scav-4 – SCAVenger receptor (CD36 family) related in Caenorhabditis elegans

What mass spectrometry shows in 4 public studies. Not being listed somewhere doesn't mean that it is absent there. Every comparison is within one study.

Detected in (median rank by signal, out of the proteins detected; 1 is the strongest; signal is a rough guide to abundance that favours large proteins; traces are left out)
- intestine [rank 1200 of 2100 (1 study)]
- young adult [rank 2500 of 5400 (1 study)]
- whole organism [rank 3500 of 5300 (1 study)]

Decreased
- adult day 12 vs adult day 2, both control RNAi [whole adult Caenorhabditis elegans worms fed E. coli HT115]: quantified only in control day 2 (n=5)

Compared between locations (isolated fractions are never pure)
- gonad vs intestine, single-worm tissue [Caenorhabditis elegans]: quantified only in intestine, 1 worm (n=6)
- gonad vs intestine, tissue pooled from five worms [Caenorhabditis elegans]: quantified only in intestine, 5 worms (n=4)
- gonad vs intestine [Caenorhabditis elegans]: quantified only in intestine (n=3)